## TG 18:2_20:4_22:6

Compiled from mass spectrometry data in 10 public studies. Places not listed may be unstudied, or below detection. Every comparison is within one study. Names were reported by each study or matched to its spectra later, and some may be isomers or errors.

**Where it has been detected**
- blood plasma (Mus musculus) — 2 studies
- blood serum (Mus musculus) — 2 studies
- whole body (Haemonchus contortus) — 1 study
- blood serum (Homo sapiens) — 1 study
- blood plasma (Homo sapiens) — 1 study
- adrenal gland (Mus musculus) — 1 study
- brown adipose tissue (Mus musculus) — 1 study
- small intestine (Mus musculus) — 1 study
- blood serum (Mus musculus with Toxoplasma gondii) — 1 study
- liver (Mus musculus) — 1 study
- inguinal adipose tissue (Mus musculus) — 1 study
- perigonadal adipose tissue (Mus musculus) — 1 study
- heart (Mus musculus) — 1 study

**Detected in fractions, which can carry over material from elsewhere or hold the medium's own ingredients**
- heart, mitochondria (Mus musculus) — 1 study

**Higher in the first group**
- liver of female fetuses of C57BL/6JRj mice at gestation day 17 | maternal LPS (12 h) vs vehicle | 2.3× (n=8)
- liver of pregnant mice at gestational day 17 | LPS (5 h) vs vehicle | 1.7× (n=7)

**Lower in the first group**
- brown adipose tissue of 8-10 week old male C57BL/6J mice | Fads2 knockout vs wild type | 3.8× (n=3)